**Kdm4b – Lysine-specific demethylase 4B in Mus musculus**

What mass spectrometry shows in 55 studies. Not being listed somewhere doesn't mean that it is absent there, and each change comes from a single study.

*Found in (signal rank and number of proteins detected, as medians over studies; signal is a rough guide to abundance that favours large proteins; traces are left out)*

- ovary	no. 150 of 7900 (1 study)
- fetal liver HSPCs	no. 240 of 3300 (1 study)
- primary neurons	no. 1300 of 9200 (1 study)
- small intestine	no. 1600 of 6900 (1 study)
- cortical neurons (Mus musculus with West Nile virus)	no. 1600 of 4800 (1 study)
- Th17 cells	no. 2100 of 6000 (1 study)
- B cells	no. 2600 of 7500 (1 study)
- testis	no. 3700 of 8900 (2 studies, 3400 to 4000)
- MIN6 cells	no. 3700 of 8300 (1 study)
- NIH-3T3 cells	no. 3400 of 6800 (1 study)
- activated splenocytes	no. 3000 of 5000 (1 study)
- Ba/F3 cells	no. 3000 of 4900 (1 study)
- retina	no. 3500 of 6500 (2 studies, 3000 to 3900)
- embryonic stem cells	no. 3500 of 6400 (3 studies, 3100 to 3500)
- Th2 cells	no. 3700 of 7200 (2 studies, 3400 to 4000)
- nucleus pulposus	no. 2900 of 4300 (1 study)
- cortical neurons	no. 3500 of 6200 (4 studies, 1600 to 5100)
- lymph node T cells	no. 3800 of 7000 (1 study)
- anterior presomitic mesoderm	no. 4100 of 7800 (1 study)
- posterior presomitic mesoderm	no. 4100 of 7800 (1 study)
- activated CD4+ T cells	no. 3300 of 4800 (1 study)
- γδT17 cells	no. 3800 of 6100 (1 study)
- CD4+ T cells	no. 4000 of 6900 (2 studies)
- hippocampal neurons	no. 4400 of 8000 (1 study)
- MEF cells	no. 3500 of 5100 (1 study)
- T cells	no. 4200 of 7400 (1 study)
- neocortex	no. 3500 of 5100 (1 study)
- cytotoxic T cells	no. 4200 of 6800 (3 studies, 4000 to 4400)
- hematopoietic progenitor cells	no. 4300 of 6600 (1 study)
- pancreatic islets	no. 5100 of 8500 (2 studies, 4300 to 5800)
- somites	no. 5000 of 7500 (1 study)
- podocytes	no. 5000 of 7400 (1 study)
- spinal cord macrophages	no. 5700 of 8400 (1 study)
- embryonic fibroblasts	no. 6100 of 8900 (2 studies)

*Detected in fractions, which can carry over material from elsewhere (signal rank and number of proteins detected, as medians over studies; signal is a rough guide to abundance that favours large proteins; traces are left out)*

- embryonic stem cells, chromatin	no. 1900 of 7900 (1 study)

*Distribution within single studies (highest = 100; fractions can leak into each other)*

- fractions of neural stem cells: nucleus 100, whole 36, cytosol 28

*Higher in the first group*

- splenic CD23+ B cells from mice, purified and stimulated in vitro; TLR9 ligand added vs none, in wild-type B cells stimulated with anti-IgM and anti-CD40: 1.9× (n=4)
- splenic CD23+ B cells from mice, purified and stimulated in vitro; TLR9 ligand added vs none, in Rock1 knockout B cells stimulated with anti-IgM and anti-CD40: 1.8× (n=4)
- CD8+ T cells from wild-type mice; CD3/CD28 stimulation for 48 h vs not stimulated, Foxk1 knockout: 3.6× (n=4)
- NIH 3T3 mouse fibroblasts embedded in 3D collagen type I matrices; anoxia vs normoxia, both in soft collagen matrix: 15× (n=3)
- NIH 3T3 mouse fibroblasts embedded in 3D collagen type I matrices; anoxia vs normoxia, both in stiff collagen matrix: 9.7× (n=3)
- murine T cells; hypoxia vs normoxia, wild type: 1.5× (n=4)

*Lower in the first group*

- brain of C57BL/6J mice; 4 weeks vs 1 week of age: 2× (n=9)
- primary CD4+ T cells from mice transduced with an empty vector; CD3/CD28 activation for 24 h vs non-stimulated, empty vector: 1.9× (n=4)
- primary CD4+ T cells from mice transduced with an empty vector; CD3/CD28 activation for 48 h vs non-stimulated, empty vector: 2.6× (n=4)
- in vitro activated cytotoxic T lymphocytes from mouse, maintained in IL-2; Usp30 knockout vs wild type, IL-2 maintained: 1.6× (n=4)
- in vitro activated cytotoxic T lymphocytes from mouse, maintained in IL-2; Usp30 knockout vs wild type, both restimulated with anti-CD3 for 4.5 h: 1.7× (n=4)
- in vitro activated cytotoxic T lymphocytes from mouse, maintained in IL-2; Usp30 knockout vs wild type, both restimulated with anti-CD3 for 4.5 h plus cycloheximide: 1.9× (n=4)
- cultured dorsal root ganglion explants of adult wild-type mice; oxaliplatin (50 uM, 48 h) vs vehicle: 1.8× (n=4)
- mouse embryonic stem cells (E14TG2a) differentiated towards epiblast-like cells; 24 h of epiblast-like cell induction vs untreated: 2.2× (n=4)
- mouse embryonic stem cells (E14TG2a) differentiated towards epiblast-like cells; 48 h of epiblast-like cell induction vs untreated: 2.4× (n=4)
- mouse embryonic stem cells (E14TG2a) differentiated towards epiblast-like cells; 72 h of epiblast-like cell induction vs untreated: 2.3× (n=4)

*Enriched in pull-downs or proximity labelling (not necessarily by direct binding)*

- anti-HA pull-downs from mouse B3 pre-B cells; HA-IKZF1 wild-type pull-down vs control cells pull-down: 41× (n=3)
- streptavidin pull-downs of nuclear lysates from mouse embryonic stem cells expressing BASU-tagged constructs; CBX1 reader-BASU pull-down vs nuclear BASU alone: 2.1× (n=4)

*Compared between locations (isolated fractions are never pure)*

- mouse neural stem cells; nucleus vs whole cell input: 2.8× higher (n=4)
- mouse neural stem cells; nucleus vs cytosol: 3.5× higher (n=4)

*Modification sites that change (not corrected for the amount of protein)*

- S1053 phosphorylation (Q91VY5): mouse Ba/F3 pro-B cells expressing JAK2; EPO vs untreated, wild-type JAK2: 2.6× higher (n=4)
- S418 phosphorylation (Q91VY5): mouse 3T3-L1 adipocytes differentiated in culture; dexamethasone vs untreated, both insulin-stimulated: 1.5× lower (n=4)
- S453 phosphorylation (Q91VY5): mouse embryonic stem cells grown in SILAC medium; cisplatin (5 µM, 4 h) vs untreated: 2.7× higher (n=6)
- S510 phosphorylation (Q91VY5): mouse 3T3-L1 adipocytes differentiated in culture; dexamethasone vs untreated, both insulin-stimulated: 1.8× lower (n=4)
- S510 phosphorylation (Q91VY5): mouse 3T3-L1 adipocytes differentiated in culture; TNF vs untreated, both insulin-stimulated: 1.6× lower (n=4)
- S510 phosphorylation (Q91VY5): mouse 3T3-L1 adipocytes differentiated in culture; dexamethasone vs untreated, both unstimulated: 1.7× lower (n=4)
- S510 phosphorylation (Q91VY5): mouse Ba/F3 pro-B cells expressing JAK2; ruxolitinib and EPO vs EPO alone, wild-type JAK2: 2.2× higher (n=4)
- S510 phosphorylation (Q91VY5): mouse Ba/F3 pro-B cells expressing JAK2 V617F; Ybx1 shRNA knockdown vs non-targeting shRNA: 1.6× lower (n=4)